== Caenorhabditis elegans rnp-3 (RNP (RRM RNA binding domain) containing) ==

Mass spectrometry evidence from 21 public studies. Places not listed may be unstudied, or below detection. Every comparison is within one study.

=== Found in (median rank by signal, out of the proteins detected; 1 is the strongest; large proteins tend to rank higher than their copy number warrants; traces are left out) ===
* whole body — no. 1000 of 5100 (4 studies, 780 to 1700)
* germline — no. 490 of 720 (1 study)
* whole animal — no. 1400 of 5000 (3 studies, 1000 to 1600)
* gonad — no. 1000 of 2500 (1 study)
* whole organism — no. 1400 of 4100 (6 studies, 1100 to 2700)
* adult worm — no. 1100 of 1900 (1 study)
* larva — no. 1700 of 3300 (1 study)
* young adult — no. 2300 of 5200 (2 studies, 1700 to 2900)
* dauer larva — no. 1800 of 3100 (1 study)

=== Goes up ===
* single whole adult Caenorhabditis elegans worms | adult day 10 vs adult day 5 | 1.6-fold (n=10)
* whole adult C. elegans worms | day 15 vs day 1 of adulthood, wild type | 1.5-fold (n=4)

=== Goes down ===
* insoluble fraction of lysate from non-synchronized hsp-17 deletion Caenorhabditis elegans heated at 37 °C | added Sip1 vs no added chaperone | 2.1-fold (n=4)
* whole adult C. elegans worms | daf-2(e1370) vs wild type, both at day 15 of adulthood | 3.3-fold (n=4)

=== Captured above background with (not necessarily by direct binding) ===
* streptavidin bead pull-downs from gravid adult Caenorhabditis elegans lysate | unmodified C RNA bait vs beads only | 120-fold (n=3)
* streptavidin pull-downs from Caenorhabditis elegans worms | UFD-3 TurboID pull-down vs no TurboID control | 6-fold (n=3)
* oligo(dT) pull-downs from young adult vhl-1(ok161) mutant Caenorhabditis elegans worms | UV-crosslinked vs non-crosslinked oligo(dT) capture, vhl-1(ok161) mutant | 12-fold (n=2)

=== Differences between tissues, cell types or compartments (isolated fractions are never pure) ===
* Caenorhabditis elegans | gonad vs intestine, single-worm tissue | 5.2-fold higher (n=6)
* Caenorhabditis elegans | gonad vs intestine, tissue pooled from five worms | 2.6-fold higher (n=4)
* Caenorhabditis elegans | gonad vs intestine | 6.8-fold higher (n=3)